## OTU domain-containing protein (PF3D7_1350500) in Plasmodium falciparum [A0A5K1K8S2]

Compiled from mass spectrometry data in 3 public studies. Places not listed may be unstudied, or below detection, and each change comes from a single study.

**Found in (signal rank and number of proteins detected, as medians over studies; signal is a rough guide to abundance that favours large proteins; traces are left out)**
asexual blood stage (Plasmodium falciparum with Homo sapiens)	rank 1600 of 5900 (1 study)
cultured cells	rank 1600 of 3800 (2 studies, 1100 to 2000)
gametocytes	rank 2500 of 4300 (1 study)

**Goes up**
Plasmodium falciparum gametocytes in cultured human red blood cells; GD1 knockout vs wild type, day 5: 1.5x (n=5)